## surE, 5'-nucleotidase SurE in Pseudomonas putida

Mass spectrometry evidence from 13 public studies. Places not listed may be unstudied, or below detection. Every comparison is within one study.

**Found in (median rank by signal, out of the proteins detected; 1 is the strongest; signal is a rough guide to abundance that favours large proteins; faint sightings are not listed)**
- cultured cells; #1200 of 2000 (12 studies, middle half 1100 to 1200)

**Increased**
- 2-aminoethylphosphonate as sole phosphorus source vs low phosphate, in membrane-enriched fraction of cultured Pseudomonas putida BIRD-1 ΔaepXVW mutant cells: 3.9× (n=3)
- CRISPRi PP_0368+PP_0812+PP_0815+PP_2136 vs control strain, in Pseudomonas putida KT2440 CRISPRi strains engineered for isoprenol production: 1.9× (n=3)
- 50 uM PQQ vs DMSO, start-phase culture, in Pseudomonas putida KT2440 cells: 1.6× (n=4)

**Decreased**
- 2 g/L isoprenol vs glucose, in Pseudomonas putida KT2440 wild-type cells carrying plasmid pTE518: 2.3× (n=2)